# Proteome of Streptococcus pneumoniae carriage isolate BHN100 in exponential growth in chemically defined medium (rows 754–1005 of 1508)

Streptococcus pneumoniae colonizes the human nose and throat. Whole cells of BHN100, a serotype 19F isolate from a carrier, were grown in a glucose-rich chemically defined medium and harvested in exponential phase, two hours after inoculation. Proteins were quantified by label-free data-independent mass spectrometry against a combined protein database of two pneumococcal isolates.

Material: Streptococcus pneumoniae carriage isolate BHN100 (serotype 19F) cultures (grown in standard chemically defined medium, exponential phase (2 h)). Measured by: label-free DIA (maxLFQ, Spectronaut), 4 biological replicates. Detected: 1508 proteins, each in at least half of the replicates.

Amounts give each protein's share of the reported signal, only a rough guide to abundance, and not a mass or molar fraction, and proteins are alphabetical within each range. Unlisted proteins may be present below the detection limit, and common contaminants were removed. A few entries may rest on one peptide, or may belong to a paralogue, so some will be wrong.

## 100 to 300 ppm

| gene or accession | protein name |
| --- | --- |
| BHN100_00119 | Dihydropteroate synthase |
| BHN100_00130 | Aminopeptidase PepS |
| BHN100_00167 | Energy-dependent translational throttle protein EttA |
| BHN100_00206 | hypothetical protein |
| BHN100_00210 | Alpha-monoglucosyldiacylglycerol synthase |
| BHN100_00341 | tRNA pseudouridine synthase A |
| BHN100_00391 | UDP-N-acetylmuramoyl-tripeptide--D-alanyl-D-alanine ligase |
| BHN100_00411 | putative ABC transporter ATP-binding protein |
| BHN100_00654 | hypothetical protein |
| BHN100_00702 | Peptidoglycan-N-acetylglucosamine deacetylase |
| BHN100_00719 | putative amino-acid permease protein YxeN |
| BHN100_00819 | hypothetical protein |
| BHN100_00908 | O-acetyltransferase OatA |
| BHN100_00987 | 5-methyltetrahydropteroyltriglutamate--homocysteine methyltransferase |
| BHN100_01009 | 2-methoxy-6-polyprenyl-1,4-benzoquinol methylase, mitochondrial |
| BHN100_01035 | Glycerol-3-phosphate acyltransferase |
| BHN100_01169 | Methylenetetrahydrofolate--tRNA-(uracil-5-)-methyltransferase TrmFO |
| BHN100_01392 | 3-hydroxy-3-methylglutaryl-coenzyme A reductase |
| BHN100_01417 |  |
| BHN100_01461 | Riboflavin biosynthesis protein RibBA |
| BHN100_01529 | Lichenan permease IIC component |
| BHN100_01576 | tRNA (guanine-N(7)-)-methyltransferase |
| BHN100_01677 | Riboflavin biosynthesis protein RibD |
| BHN100_01717 | Lactose phosphotransferase system repressor |
| BHN100_01743 | Methionine--tRNA ligase |
| BHN100_01777 | UvrABC system protein B |
| BHN100_02024 | 50S ribosomal protein L28 |
| BHN100_02087 | Cyclic-di-AMP phosphodiesterase GdpP |

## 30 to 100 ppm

| id | name |
| --- | --- |
| BHN100_00006 | Putative lipid kinase |
| BHN100_00017 | Putative endo-beta-N-acetylglucosaminidase |
| BHN100_00035 | hypothetical protein |
| BHN100_00038 | Glutathione peroxidase BsaA |
| BHN100_00039 | Hyaluronate lyase |
| BHN100_00061 | hypothetical protein |
| BHN100_00067 | hypothetical protein |
| BHN100_00075 | Phosphate acyltransferase |
| BHN100_00078 | hypothetical protein |
| BHN100_00099 | Phosphate acetyltransferase |
| BHN100_00101 | NAD kinase |
| BHN100_00102 | GTP pyrophosphokinase YjbM |
| BHN100_00107 | DNA gyrase subunit B |
| BHN100_00111 | 3'-5' exonuclease DinG |
| BHN100_00118 | Folylpolyglutamate synthase |
| BHN100_00125 | PTS system sorbose-specific EIIC component |
| BHN100_00131 | hypothetical protein |
| BHN100_00136 | hypothetical protein |
| BHN100_00146 | Homoserine O-succinyltransferase |
| BHN100_00149 | hypothetical protein |
| BHN100_00176 | hypothetical protein |
| BHN100_00211 | Alpha-galactosylglucosyldiacylglycerol synthase |
| BHN100_00214 | DNA primase |
| BHN100_00219 | putative peptidoglycan glycosyltransferase FtsW |
| BHN100_00234 | hypothetical protein |
| BHN100_00238 | Formate acetyltransferase |
| BHN100_00251 | Hydroxyethylthiazole kinase |
| BHN100_00253 | Single-stranded-DNA-specific exonuclease RecJ |
| BHN100_00257 | Aminoacyltransferase FemA |
| BHN100_00260 | hypothetical protein |
| BHN100_00261 | L-cystine-binding protein TcyJ |
| BHN100_00264 | hypothetical protein |
| BHN100_00280 | hypothetical protein |
| BHN100_00292 | Sodium, potassium, lithium and rubidium/H(+) antiporter |
| BHN100_00304 | Glucokinase |
| BHN100_00307 | tRNA dimethylallyltransferase |
| BHN100_00319 | Ribosomal RNA small subunit methyltransferase E |
| BHN100_00328 | putative AAA domain-containing protein |
| BHN100_00336 | Glucan 1,6-alpha-glucosidase |
| BHN100_00344 | hypothetical protein |
| BHN100_00347 | Putative glycosyltransferase CsbB |
| BHN100_00349 | Hydrogen cyanide synthase subunit HcnC |
| BHN100_00351 | tRNA (adenine(22)-N(1))-methyltransferase |
| BHN100_00353 | 1-acyl-sn-glycerol-3-phosphate acyltransferase |
| BHN100_00356 | hypothetical protein |
| BHN100_00359 | Threonine--tRNA ligase |
| BHN100_00365 | hypothetical protein |
| BHN100_00366 | Diphtheria toxin repressor |
| BHN100_00369 | Bifunctional (p)ppGpp synthase/hydrolase RelA |
| BHN100_00370 | putative metallo-hydrolase |
| BHN100_00374 | Manganese ABC transporter substrate-binding lipoprotein |
| BHN100_00381 | Isoleucine--tRNA ligase |
| BHN100_00414 | Homoserine kinase |
| BHN100_00418 | hypothetical protein |
| BHN100_00419 | Glycosyltransferase GlyG |
| BHN100_00427 | Prephenate dehydrogenase |
| BHN100_00434 | ABC-type transporter ATP-binding protein EcsA |
| BHN100_00441 | Spermidine/putrescine import ATP-binding protein PotA |
| BHN100_00453 | Ribosomal RNA small subunit methyltransferase F |
| BHN100_00466 | Glucosamine-6-phosphate deaminase |
| BHN100_00471 | NH(3)-dependent NAD(+) synthetase |
| BHN100_00482 | Regulatory protein PchR |
| BHN100_00498 | Ribulose-5-phosphate reductase |
| BHN100_00518 | hypothetical protein |
| BHN100_00525 | hypothetical protein |
| BHN100_00540 | Deoxyuridine 5'-triphosphate nucleotidohydrolase |
| BHN100_00546 | hypothetical protein |
| BHN100_00552 | hypothetical protein |
| BHN100_00554 | Oxidoreductase YdhF |
| BHN100_00555 | hypothetical protein |
| BHN100_00580 | Glutamine transport ATP-binding protein GlnQ |
| BHN100_00587 | Purine nucleoside phosphorylase 1 |
| BHN100_00595 | Ribosomal RNA small subunit methyltransferase C |
| BHN100_00609 | hypothetical protein |
| BHN100_00610 | putative type I restriction enzymeP M protein |
| BHN100_00611 | Putative DNA repair helicase RadD |
| BHN100_00620 | Purine nucleoside phosphoramidase |
| BHN100_00641 | Trk system potassium uptake protein TrkA |
| BHN100_00646 | Energy-coupling factor transporter transmembrane protein EcfT |
| BHN100_00677 | ATP synthase subunit delta |
| BHN100_00682 | 6-phosphogluconolactonase |
| BHN100_00683 | Sodium-lithium/proton antiporter |
| BHN100_00699 | putative ATP-dependent RNA helicase YfmL |
| BHN100_00700 | scyllo-inositol 2-dehydrogenase (NADP(+)) |
| BHN100_00728 | hypothetical protein |
| BHN100_00743 | hypothetical protein |
| BHN100_00748 | hypothetical protein |
| BHN100_00751 | Putative phosphoserine phosphatase 2 |
| BHN100_00781 | hypothetical protein |
| BHN100_00784 | Histidine--tRNA ligase |
| BHN100_00788 | hypothetical protein |
| BHN100_00809 | Ribosomal large subunit pseudouridine synthase B |
| BHN100_00823 | hypothetical protein |
| BHN100_00829 | Galactose-1-phosphate uridylyltransferase |
| BHN100_00841 | putative multidrug resistance ABC transporter ATP-binding/permease protein YheH |
| BHN100_00854 | Anthranilate synthase component 1 |
| BHN100_00859 | Tryptophan synthase beta chain |
| BHN100_00865 | N-acetylglucosamine repressor |
| BHN100_00900 | hypothetical protein |
| BHN100_00936 | Low molecular weight protein-tyrosine-phosphatase YfkJ |
| BHN100_00963 | hypothetical protein |
| BHN100_00966 | L-2,4-diaminobutyrate decarboxylase |
| BHN100_00967 | 2-succinylbenzoate--CoA ligase |
| BHN100_00972 | Ferredoxin--NAD(P)(+) reductase (naphthalene dioxygenase/salicylate 5-hydroxylase ferredoxin-specific) |
| BHN100_00978 | hypothetical protein |
| BHN100_00982 | Cysteine--tRNA ligase |
| BHN100_01001 | Lipid II isoglutaminyl synthase (glutamine-hydrolyzing) subunit MurT |
| BHN100_01014 | Bacitracin export ATP-binding protein BceA |
| BHN100_01017 | hypothetical protein |
| BHN100_01022 | Putative two-component membrane permease complex subunit SMU_746c |
| BHN100_01036 | DNA topoisomerase 4 subunit B |
| BHN100_01051 | Ascorbate-specific PTS system EIIC component |
| BHN100_01069 | N-acetylneuraminate lyase |
| BHN100_01077 | hypothetical protein |
| BHN100_01128 | Energy-coupling factor transporter ATP-binding protein EcfA1 |
| BHN100_01144 | Arginine decarboxylase |
| BHN100_01150 | N-carbamoyl-D-amino acid hydrolase |
| BHN100_01156 | Ribosomal large subunit pseudouridine synthase D |
| BHN100_01157 | Putative endo-beta-N-acetylglucosaminidase |
| BHN100_01159 | Gamma-glutamyl phosphate reductase |
| BHN100_01172 | Conserved virulence factor B |
| BHN100_01174 | PhoH-like protein |
| BHN100_01175 | hypothetical protein |
| BHN100_01218 | Ornithine carbamoyltransferase, catabolic |
| BHN100_01236 | hypothetical protein |
| BHN100_01239 | Transcriptional regulator AdcR |
| BHN100_01241 | D-alanyl carrier protein |
| BHN100_01243 | D-alanine--D-alanyl carrier protein ligase |
| BHN100_01267 | Putative universal stress protein |
| BHN100_01277 | hypothetical protein |
| BHN100_01281 | Small ribosomal subunit biogenesis GTPase RsgA |
| BHN100_01289 | Membrane protein insertase YidC 2 |
| BHN100_01300 | DNA-entry nuclease |
| BHN100_01301 | Magnesium and cobalt efflux protein CorC |
| BHN100_01313 | tRNA threonylcarbamoyladenosine biosynthesis protein TsaE |
| BHN100_01323 | DNA repair protein RecN |
| BHN100_01332 | tRNA pseudouridine synthase B |
| BHN100_01333 | hypothetical protein |
| BHN100_01342 | hypothetical protein |
| BHN100_01350 | Putative ABC transporter substrate-binding protein YesO |
| BHN100_01379 | hypothetical protein |
| BHN100_01380 | Transcriptional repressor NrdR |
| BHN100_01384 | putative protein YhaP |
| BHN100_01388 | Putative fructokinase |
| BHN100_01408 | hypothetical protein |
| BHN100_01411 | Glycine/sarcosine N-methyltransferase |
| BHN100_01412 | Ribosomal silencing factor RsfS |
| BHN100_01414 | hypothetical protein |
| BHN100_01420 | putative MscS family protein YkuT |
| BHN100_01439 | hypothetical protein |
| BHN100_01447 | Succinyl-diaminopimelate desuccinylase |
| BHN100_01459 | DNA mismatch repair protein MutL |
| BHN100_01467 | Microcin C7 self-immunity protein MccF |
| BHN100_01468 | hypothetical protein |
| BHN100_01473 | hypothetical protein |
| BHN100_01477 | Folylpolyglutamate synthase |
| BHN100_01479 | Cardiolipin synthase |
| BHN100_01485 | Uridine kinase |
| BHN100_01491 | 30S ribosomal protein S19 |
| BHN100_01535 | PanD maturation factor |
| BHN100_01580 | putative ribosomal protein YlxQ |
| BHN100_01586 | hypothetical protein |
| BHN100_01598 | hypothetical protein |
| BHN100_01606 | hypothetical protein |
| BHN100_01657 | hypothetical protein |
| BHN100_01660 | Hydroxymethylpyrimidine/phosphomethylpyrimidine kinase |
| BHN100_01663 | putative copper-transporting ATPase PacS |
| BHN100_01686 | Inosine-5'-monophosphate dehydrogenase |
| BHN100_01695 | hypothetical protein |
| BHN100_01700 | putative ABC transporter ATP-binding protein YbiT |
| BHN100_01706 | DNA polymerase III subunit tau |
| BHN100_01722 | Cysteine desulfurase IscS |
| BHN100_01728 | Type-1 restriction enzyme R protein |
| BHN100_01737 | hypothetical protein |
| BHN100_01742 | putative ABC transporter permease YknZ |
| BHN100_01748 | Maltose transport system permease protein MalG |
| BHN100_01757 | hypothetical protein |
| BHN100_01764 | hypothetical protein |
| BHN100_01765 | hypothetical protein |
| BHN100_01769 | Chromosome partition protein Smc |
| BHN100_01774 | Arginine transport ATP-binding protein ArtM |
| BHN100_01780 | NADH pyrophosphatase |
| BHN100_01782 | Niacin transporter NiaX |
| BHN100_01787 | Adenine DNA glycosylase |
| BHN100_01788 | Transcriptional regulatory protein WalR |
| BHN100_01789 | Sensor histidine kinase WalK |
| BHN100_01794 | Tagatose-6-phosphate kinase |
| BHN100_01795 | Tagatose 1,6-diphosphate aldolase |
| BHN100_01811 | Glycogen synthase |
| BHN100_01812 | Glycogen biosynthesis protein GlgD |
| BHN100_01820 | putative ABC transporter ATP-binding protein YheS |
| BHN100_01836 | hypothetical protein |
| BHN100_01841 | Phosphate regulon transcriptional regulatory protein PhoB |
| BHN100_01850 | Ribonuclease HII |
| BHN100_01851 | H(+)/Cl(-) exchange transporter ClcA |
| BHN100_01855 | Dihydrolipoyllysine-residue acetyltransferase component of pyruvate dehydrogenase complex |
| BHN100_01858 | Multidrug resistance protein NorM |
| BHN100_01881 | hypothetical protein |
| BHN100_01888 | 5'-nucleotidase |
| BHN100_01889 | L-serine dehydratase, alpha chain |
| BHN100_01917 | Phosphoribosylformylglycinamidine cyclo-ligase |
| BHN100_01947 | Autolysin |
| BHN100_01956 | tRNA threonylcarbamoyladenosine biosynthesis protein TsaB |
| BHN100_01958 | tRNA N6-adenosine threonylcarbamoyltransferase |
| BHN100_01976 | Response regulator ArlR |
| BHN100_01978 | Galactokinase |
| BHN100_01981 | Isopentenyl-diphosphate delta-isomerase |
| BHN100_01984 | Transcriptional regulatory protein LiaR |
| BHN100_01991 | Signal peptidase IB |
| BHN100_01992 | Ribonuclease HIII |
| BHN100_02012 | Biotin carboxylase |
| BHN100_02020 | Aspartyl/glutamyl-tRNA(Asn/Gln) amidotransferase subunit B |
| BHN100_02023 | Peptide chain release factor 3 |
| BHN100_02035 | L-cystine transport system permease protein YecS |
| BHN100_02052 | tRNA (guanine-N(1)-)-methyltransferase |
| BHN100_02056 | Biotin transporter BioY2 |
| BHN100_02059 | Adaptive-response sensory-kinase SasA |
| BHN100_02069 | Rhomboid protease GluP |
| BHN100_02074 | Penicillin-binding protein 1F |
| BHN100_02082 | 4-alpha-glucanotransferase |
| BHN418_00970 | ADP-dependent (S)-NAD(P)H-hydrate dehydratase |
| BHN418_01268 | hypothetical protein |
| BHN418_01398 | DNA topoisomerase 1 |
| BHN418_01656 | DNA protection during starvation protein |